== Dmel\CG14258 – Uncharacterized protein in Drosophila melanogaster [Q9VB80] ==

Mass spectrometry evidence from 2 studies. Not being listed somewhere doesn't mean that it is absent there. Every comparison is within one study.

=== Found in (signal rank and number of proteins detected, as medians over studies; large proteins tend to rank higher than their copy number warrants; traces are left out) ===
prepupa — #1100 of 6900 (1 study)
larva — #1200 of 5100 (2 studies, 700 to 1600)

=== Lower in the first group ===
heterozygous dilp1 mutation vs mtDNA mutator alone — whole third instar Drosophila melanogaster larvae — 1.9× (n=4)